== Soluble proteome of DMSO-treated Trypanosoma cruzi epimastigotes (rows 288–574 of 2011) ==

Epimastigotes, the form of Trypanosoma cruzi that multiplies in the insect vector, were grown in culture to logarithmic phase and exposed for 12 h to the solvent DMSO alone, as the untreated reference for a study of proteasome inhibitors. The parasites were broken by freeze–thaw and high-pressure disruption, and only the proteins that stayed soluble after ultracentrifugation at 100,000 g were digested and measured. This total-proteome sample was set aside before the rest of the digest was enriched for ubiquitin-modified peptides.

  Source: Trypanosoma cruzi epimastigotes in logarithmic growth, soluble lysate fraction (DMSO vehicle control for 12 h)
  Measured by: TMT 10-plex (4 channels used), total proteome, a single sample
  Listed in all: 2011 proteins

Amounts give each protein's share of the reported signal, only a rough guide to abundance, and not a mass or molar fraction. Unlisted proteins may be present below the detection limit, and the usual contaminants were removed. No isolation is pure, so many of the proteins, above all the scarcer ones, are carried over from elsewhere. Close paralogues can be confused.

hypoxanthine-guanine phosphoribosyltransferase (C4B63_79g54): 0.093%; Co-chaperone protein P23 (C4B63_2g235): 0.092%; enoyl-CoA hydratase, mitochondrial precursor (C4B63_23g75): 0.092%; vesicle-associated membrane protein (C4B63_31g54): 0.092%; eukaryotic translation initiation factor 3 subunit d (C4B63_18g223): 0.092%; nucleoside phosphorylase (C4B63_21g56): 0.092%; NTF2 domain-containing protein (C4B63_4g347): 0.091%; Uncharacterized protein (C4B63_104g81): 0.091%; Uncharacterized protein (C4B63_10g166): 0.091%.
proteasome regulatory ATPase subunit 5 (C4B63_76g37): 0.091%; casein kinase (C4B63_111g50): 0.091%; ruvB-like DNA helicase (C4B63_7g316): 0.091%; Nucleoside diphosphate kinase (C4B63_80g21): 0.091%; ADP-ribosylation factor-like protein 3 (C4B63_348g21): 0.091%; RNA-binding protein (C4B63_2g50): 0.091%; retrotransposon hot spot (RHS) protein (C4B63_119g39): 0.091%; ribosomal protein L21E (60S) (C4B63_7g344): 0.09%; Serine-threonine kinase receptor-associated protein (C4B63_2g486): 0.09%.
tb-292 membrane associated protein-like protein (C4B63_53g140): 0.09%; chaperonin TCP20 (C4B63_46g11): 0.089%; Tubulin polymerization-promoting protein family member 2 (C4B63_7g143): 0.089%; NADH-cytochrome b5 reductase (C4B63_46g107): 0.089%; centromere/microtubule binding protein cbf5 (C4B63_43g125): 0.088%; fatty acyl CoA synthetase (C4B63_47g115): 0.088%; glycyl-tRNA synthetase (C4B63_39g329): 0.088%; ER membrane protein complex subunit 1 (C4B63_7g400): 0.088%; paraflagellar rod component par4 (C4B63_128g42): 0.088%.
40S ribosomal protein S16 (C4B63_8g476): 0.088%; 40S ribosomal protein S10 (C4B63_13g242): 0.087%; retrotransposon hot spot (RHS) protein (C4B63_37g419): 0.087%; fumarate hydratase (C4B63_28g60): 0.087%; protein phosphatase 2C (C4B63_83g68): 0.087%; ABC transporter (C4B63_79g21): 0.087%; S-adenosylmethionine synthetase (C4B63_18g164): 0.087%; Uncharacterized protein (C4B63_39g359): 0.087%; Protein LSM14 homolog A-B (C4B63_19g91): 0.087%.
carnitine/choline acetyltransferase (C4B63_10g148): 0.087%; thioredoxin (C4B63_7g92): 0.087%; histone H2A (C4B63_242g10): 0.086%; ATP-dependent protease subunit HslV (C4B63_40g46): 0.086%; short chain 3-hydroxyacyl-CoA dehydrogenase (C4B63_57g66): 0.086%; glutaminyl-tRNA synthetase (C4B63_26g206): 0.086%; GTPase activating protein (C4B63_63g91): 0.085%; cyclophilin (C4B63_6g588): 0.085%; Flagellar radial spoke protein 4/6 (C4B63_51g174): 0.085%.
protein kinase A catalytic subunit 3 (C4B63_2g156): 0.085%; proteasome regulatory non-ATPase subunit 2 (C4B63_6g421): 0.085%; cofilin/actin depolymerizing factor (C4B63_10g1811c): 0.084%; Golgi/lysosome glycoprotein 1 (C4B63_87g15): 0.084%; peptide methionine sulfoxide reductase (C4B63_78g46): 0.084%; ubiquitin-conjugating enzyme E2 (C4B63_3g4692c): 0.084%; homoserine kinase (C4B63_18g217): 0.084%; Uncharacterized protein (C4B63_24g1533c): 0.084%; C4B63_83g36: 0.084%.
kinesin-C (C4B63_16g330): 0.084%; ubiquitin fusion degradation protein 2 (C4B63_42g75): 0.083%; inosine-5-monophosphate dehydrogenase (C4B63_157g32): 0.083%; dihydroxyacetone kinase 1-like (C4B63_2g746): 0.083%; pyridoxal kinase (C4B63_42g103): 0.083%; Uncharacterized protein (C4B63_4g320): 0.083%; ADP-ribosylation factor 1 (C4B63_2g58): 0.083%; 40S ribosomal protein S9 (C4B63_45g102): 0.083%; RAB GDP dissociation inhibitor alpha (C4B63_23g102): 0.082%.
conserved hypothetical protein (C4B63_297g9): 0.082%; p22 protein precursor (C4B63_42g70): 0.082%; calpain-like cysteine peptidase (C4B63_19g220): 0.082%; glucokinase (C4B63_81g59): 0.082%; conserved hypothetical protein (C4B63_72g97): 0.081%; 60S ribosomal protein L23 (C4B63_2g696): 0.081%; mitochondrial RNA binding protein (C4B63_16g290): 0.081%; cytosolic malate dehydrogenase (C4B63_133g46): 0.081%; histidyl-tRNA synthetase (C4B63_42g178): 0.081%.
ARF-like 2 binding protein BART (C4B63_48g163): 0.081%; Lupus La protein homolog (C4B63_58g143): 0.081%; fatty acyl CoA synthetase 2 (C4B63_85g54): 0.08%; MRB1 complex subunit MRB3010 (C4B63_59g124): 0.08%; Putative ankyrin repeat protein RF 0381 (C4B63_28g39): 0.08%; pumilio/PUF RNA binding protein 6 (C4B63_13g295): 0.08%; eukaryotic translation initiation factor 3 subunit g (C4B63_7g223): 0.08%; mitochondrial RNA binding protein (C4B63_44g192): 0.079%; Ras-related protein Rab4 (C4B63_2g161): 0.079%.
Gim5A protein (C4B63_2g708): 0.079%; proteasome alpha 2 subunit (C4B63_43g135): 0.079%; RNA-binding protein (C4B63_4g429): 0.079%; 60S ribosomal protein L37a (C4B63_48g641c): 0.079%; 26S proteasome regulatory non-ATPase subunit (C4B63_10g511): 0.079%; 3-methylcrotonoyl-CoA carboxylase beta subunit (C4B63_70g123): 0.079%; Putative uridine kinase C227.14 (C4B63_25g228): 0.079%; prohibitin 1 (C4B63_55g174): 0.079%; Uncharacterized protein (C4B63_2g158): 0.079%.
Nuclear migration protein nudC (C4B63_25g329): 0.079%; proteasome alpha 7 subunit (C4B63_70g80): 0.078%; MORN repeat-containing protein 1 (C4B63_18g141): 0.078%; glycosomal malate dehydrogenase (C4B63_4g486): 0.078%; kinesin (C4B63_42g43): 0.078%; 40S ribosomal protein S11 (C4B63_93g76): 0.077%; Nodulin-like domain-containing protein (C4B63_51g207): 0.077%; Phosphoethanolamine/phosphocholine phosphatase (C4B63_30g193): 0.077%; proteasome regulatory ATPase subunit 1 (C4B63_76g43): 0.077%.
prohibitin (C4B63_54g176): 0.077%; Nucleosome assembly protein (C4B63_351g6): 0.077%; ribosome biogenesis protein (C4B63_62g90): 0.077%; conserved hypothetical protein (C4B63_281g5): 0.077%; kinetoplast DNA-associated protein (C4B63_208g37): 0.077%; Cilia- and flagella-associated protein 52 (C4B63_30g144): 0.076%; Putative intraflagellar transport protein C3 (C4B63_23g230): 0.076%; trans-sialidase, Group II (C4B63_72g19): 0.076%; Tetratricopeptide repeat (C4B63_38g174): 0.076%.
60S ribosomal protein L23a (C4B63_30g190): 0.076%; phosphoglucomutase (C4B63_79g87): 0.076%; Hercynine oxygenase (C4B63_10g103): 0.076%; spermidine synthase (C4B63_38g147): 0.075%; Flagellar Member 2 (C4B63_57g113): 0.075%; mitochondrial intermediate peptidase (C4B63_14g183): 0.075%; 2-oxoglutarate dehydrogenase, E2 component, dihydrolipoamide succinyltransferase (C4B63_6g256): 0.074%; chaperone DNAJ protein (C4B63_38g69): 0.074%; mitogen activated protein kinase (C4B63_13g323): 0.074%.
peptidase t (C4B63_61g135): 0.074%; Uncharacterized protein (C4B63_12g225): 0.074%; eukaryotic translation initiation factor 3 subunit l (C4B63_13g145): 0.073%; Macro domain containing protein (C4B63_25g240): 0.073%; DNA/RNA-binding protein Alba-like domain-containing protein (C4B63_51g842c): 0.073%; RNA-binding protein (C4B63_70g126): 0.073%; 3-hydroxy-3-methylglutaryl-CoA reductase (C4B63_18g204): 0.073%; nascent polypeptide associated complex subunit (C4B63_38g86): 0.073%; GTP-binding protein (C4B63_184g8): 0.073%.
seryl-tRNA synthetase (C4B63_70g63): 0.072%; dehydrogenases/reductases (SDR) (C4B63_16g155): 0.072%; ATP synthase F1 subunit gamma protein (C4B63_43g126): 0.072%; mitochondrial protein 99 (C4B63_23g40): 0.072%; Uncharacterized protein (C4B63_238g9): 0.072%; iron superoxide dismutase (C4B63_392g17): 0.072%; phenylalanyl-tRNA synthetase (C4B63_2g566): 0.072%; ribose 5-phosphate isomerase type B (C4B63_6g394): 0.072%; mitochondrial oligo U binding protein TBRGG1(fragment) (C4B63_42g51): 0.072%.
Flagellum attachment zone protein 2 (C4B63_41g229): 0.071%; ABC transporter (C4B63_4g502): 0.071%; DNA/RNA-binding protein Alba-like domain-containing protein (C4B63_51g844c): 0.071%; 2-hydroxy-3-oxopropionate reductase (C4B63_42g242): 0.071%; amidohydrolase (C4B63_93g64): 0.071%; cytochrome b-domain protein (C4B63_34g372): 0.071%; methyltransferase domain containing protein (C4B63_24g215): 0.071%; Uncharacterized protein (C4B63_2g311): 0.071%; ruvB-like DNA helicase (C4B63_7g212): 0.071%.
heat shock protein Hsp20 (C4B63_9g516): 0.071%; Histone H2B variant V (C4B63_303g7): 0.071%; eukaryotic translation initiation factor 2 subunit (C4B63_5g417): 0.07%; actin interacting protein-like protein (C4B63_221g25): 0.07%; 60S ribosomal protein L6 (C4B63_295g27): 0.07%; protein transport protein Sec31 (C4B63_12g234): 0.07%; eukaryotic translation initiation factor 3 subunit k (C4B63_9g524): 0.07%; kinesin-C (C4B63_40g125): 0.07%; RNA-binding protein (C4B63_9g235): 0.07%.
serine carboxypeptidase (CBP1) (C4B63_43g9): 0.07%; alkyl-dihydroxyacetone phosphate synthase (C4B63_42g248): 0.069%; Uncharacterized protein (C4B63_18g179): 0.069%; polypyrimidine tract-binding protein (C4B63_297g10): 0.069%; tricarboxylate carrier (C4B63_85g60): 0.069%; 60S ribosomal protein L32 (C4B63_75g438c): 0.069%; Aminoacyl tRNA synthase complex-interacting multifunctional protein 1 (C4B63_76g56): 0.069%; glutathione-S-transferase/glutaredoxin (C4B63_52g177): 0.069%; iron superoxide dismutase A, mitochondrial (C4B63_31g85): 0.069%.
C-terminal motor kinesin (C4B63_4g422): 0.069%; btb/poz domain containing protein (C4B63_95g31): 0.069%; nucleolar RNA binding protein (C4B63_26g214): 0.068%; guide RNA-binding protein of 21 kDa (C4B63_19g26): 0.068%; eukaryotic translation initiation factor 2 beta subunit (C4B63_31g115): 0.068%; Fumarate hydratase class I, cytosolic (C4B63_23g130): 0.068%; 40S ribosomal protein S5 (C4B63_12g217): 0.068%; DnaJ chaperone protein (C4B63_14g24): 0.068%; gamma-glutamylcysteine synthetase (C4B63_11g262): 0.067%.
GMP reductase (C4B63_25g113): 0.067%; carnitine O-acetyltransferase(fragment) (C4B63_10g147): 0.067%; nitrilase (C4B63_24g263): 0.067%; cytochrome c (C4B63_55g287c): 0.067%; aspartate carbamoyltransferase (C4B63_134g60): 0.067%; peptidase (C4B63_127g35): 0.067%; ankyrin (C4B63_10g125): 0.067%; Acyl-ACP thioesterase-like C-terminal domain-containing protein (C4B63_8g510): 0.067%; E3 ubiquitin-protein ligase UPL3 (C4B63_17g98): 0.067%.
leucine carboxyl methyltransferase (C4B63_13g166): 0.067%; eukaryotic translation initiation factor 3 subunit a (C4B63_61g149): 0.067%; eukaryotic peptide chain release factor subunit 1 (C4B63_2g558): 0.066%; C3H1-type domain-containing protein (C4B63_2g319): 0.066%; V-type proton ATPase subunit a (C4B63_16g166): 0.066%; Uncharacterized protein (C4B63_18g230): 0.066%; plectin (C4B63_79g46): 0.066%; eukaryotic translation initiation factor 5 (C4B63_47g55): 0.066%; eukaryotic translation initiation factor 3 subunit j (C4B63_11g9): 0.066%.
retrotransposon hot spot (RHS) protein (C4B63_1g1402): 0.066%; acyl-CoA dehydrogenase (C4B63_30g237): 0.065%; glucose-6-phosphate isomerase, glycosomal (C4B63_41g194): 0.065%; UTP-glucose-1-phosphate uridylyltransferase 2 (C4B63_4g226): 0.065%; EF-hand domain-containing family member C2 (C4B63_19g272): 0.065%; EF-hand domain-containing family member C2 (C4B63_19g273): 0.065%; Importin 1 (C4B63_2g72): 0.065%; N-acetyltransferase subunit Nat1 (C4B63_13g277): 0.065%; conserved hypothetical protein (C4B63_19g27): 0.064%.
Protein F37C4.5 (C4B63_42g67): 0.064%; nucleolar GTP-binding protein 1 (C4B63_2g367): 0.064%; ATP-dependent DEAD/H RNA helicase (C4B63_81g40): 0.064%; Radial spoke head protein 9 homolog (C4B63_2g441): 0.064%; Coatomer subunit gamma (C4B63_6g279): 0.064%; Eukaryotic translation initiation factor 4E-1 (C4B63_2g551): 0.063%; 40S ribosomal protein S18 (C4B63_13g236): 0.063%; Biotin--acetyl-CoA-carboxylase ligase (C4B63_40g25): 0.063%; 60S ribosomal protein L18a (C4B63_17g70): 0.063%.
40S ribosomal protein S23 (C4B63_43g20c): 0.063%; ATP-dependent RNA helicase (C4B63_7g282): 0.062%; UBX domain-containing protein 3 (C4B63_114g23): 0.062%; proteasome beta-1 subunit (C4B63_2g692): 0.062%; Alkylated DNA repair dioxygenase AlkB (C4B63_40g156): 0.062%; RNA polymerase I (C4B63_6g98): 0.062%; ribonucleoside-diphosphate reductase small chain (C4B63_27g3): 0.062%; conserved hypothetical protein (C4B63_48g44): 0.062%; prefoldin subunit (C4B63_33g555c): 0.062%.
nucleolar RNA helicase II (C4B63_128g49): 0.061%; START domain-containing protein 10 (C4B63_12g206): 0.061%; endo-beta-N-acetylglucosaminidase (C4B63_69g26): 0.061%; proteasome regulatory non-ATPase subunit 6 (C4B63_34g309): 0.061%; glycosomal membrane protein (C4B63_6g220): 0.061%; Uncharacterized protein (C4B63_24g319): 0.061%; valyl-tRNA synthetase (C4B63_18g212): 0.061%; proteasome regulatory non-ATP-ase subunit 9 (C4B63_4g528): 0.061%; Ras-related protein RabX1 (C4B63_21g35): 0.061%.
RNA capping enzyme, cytoplasmic (C4B63_186g9): 0.061%; Uncharacterized protein (C4B63_13g261): 0.06%; coatomer beta subunit (C4B63_22g173): 0.06%; mercaptopyruvate sulfurtransferase (C4B63_30g290): 0.06%; Acyl-CoA dehydrogenase family member 10 (C4B63_60g149): 0.06%; cyclophilin (C4B63_220g13): 0.06%; CCR4-NOT transcription complex subunit 2 (C4B63_439g9): 0.06%; pumilio/PUF RNA binding protein 8 (C4B63_11g490): 0.06%; Thioredoxin domain-containing protein (C4B63_16g131): 0.06%.
Tripartite attachment complex protein 102 (C4B63_76g57): 0.06%; conserved hypothetical protein (C4B63_32g46): 0.06%; intraflagellar transport protein 172 (C4B63_102g74): 0.06%; beta prime cop protein (C4B63_9g431): 0.059%; 21 kDa cyclophilin (C4B63_13g34): 0.059%; U-rich RNA-binding protein UBP-2 (C4B63_19g101): 0.059%; Uncharacterized protein (C4B63_34g1211c): 0.059%; mitochondrial RNA binding protein (C4B63_6g104): 0.059%; 40S ribosomal protein S12 (C4B63_63g282c): 0.059%.
proteasome alpha 3 subunit (C4B63_25g312): 0.059%; cytochrome P450 (C4B63_12g405): 0.059%; 40S ribosomal protein S15A (C4B63_23g147): 0.059%; Succinate dehydrogenase assembly factor 4, mitochondrial (C4B63_45g1143c): 0.059%; proteasome regulatory non-ATPase subunit 11 (C4B63_47g88): 0.059%; enoyl-CoA hydratase, mitochondrial precursor (C4B63_4g171): 0.058%; vacuolar protein sorting-associated protein 35 (C4B63_58g130): 0.058%; translation initiation factor 2 subunit (C4B63_40g159): 0.058%; Calcium ATPase SERCA-like (C4B63_31g80): 0.058%.
dihydrolipoamide acetyltransferase precursor(fragment) (C4B63_58g142): 0.058%; polyubiquitin(fragment) (C4B63_292g27): 0.058%; nucleolar RNA-binding protein (C4B63_78g25): 0.058%; Uncharacterized protein (C4B63_4g77): 0.058%; Uncharacterized protein (C4B63_114g25): 0.058%; Staphylococcal nuclease domain-containing protein 1 (C4B63_17g81): 0.058%; dynein arm light chain (C4B63_28g113): 0.058%; 40S ribosomal protein S33 (C4B63_62g350c): 0.058%; Uncharacterized protein (C4B63_75g43): 0.058%.
quinone oxidoreductase (C4B63_23g34): 0.058%; small GTP-binding protein Rab18 (C4B63_55g182): 0.057%; PAB1-binding protein (C4B63_21g42): 0.057%; glutamine synthetase (C4B63_30g161): 0.057%; small GTP-binding protein Rab32 (C4B63_8g188): 0.057%; Nucleolar protein 56 (C4B63_21g255): 0.057%; UDP-glucose:glycoprotein glucosyltransferase (C4B63_23g109): 0.057%; 60S ribosomal protein L28 (C4B63_12g1348c): 0.057%; retrotransposon hot spot protein (RHS) (C4B63_34g392): 0.057%.
adenosine kinase (C4B63_42g63): 0.057%; aldose 1-epimerase-like protein (C4B63_314g15): 0.057%; UMP-CMP kinase, mitochondrial (C4B63_69g57): 0.057%; SKP1-like protein (C4B63_12g242): 0.057%; profilin (C4B63_17g25): 0.057%; monothiol glutaredoxin (C4B63_69g55): 0.057%; arginine N-methyltransferase (C4B63_23g39): 0.056%; RNA-binding protein (C4B63_4g427): 0.056%; Fatty-acid amide hydrolase 2 (C4B63_55g66): 0.056%.
mRNA cap guanine-N7 methyltransferase (C4B63_70g113): 0.056%; coatomer alpha subunit (C4B63_7g421): 0.056%; Uncharacterized protein (C4B63_184g37): 0.056%; flagellar radial spoke protein-like (C4B63_10g450): 0.056%; Protein DJ-1 homolog B (C4B63_42g47): 0.055%; splicing factor TSR1 (C4B63_45g133): 0.055%; 2-aminoethylphosphonate:pyruvateaminotransferase- likeprotein (C4B63_102g46): 0.055%; proteasome alpha 1 subunit (C4B63_2g302): 0.055%.